## ACTR3B Actin related protein 3B in Sus scrofa

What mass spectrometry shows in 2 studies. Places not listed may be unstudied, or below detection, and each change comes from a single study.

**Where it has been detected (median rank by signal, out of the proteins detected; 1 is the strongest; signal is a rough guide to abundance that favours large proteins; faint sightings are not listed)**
• caudate nucleus [no. 590 of 5100 (1 study)]
• cerebral cortex [no. 710 of 4600 (1 study)]
• pancreatic ductal organoids [no. 4500 of 8300 (1 study)]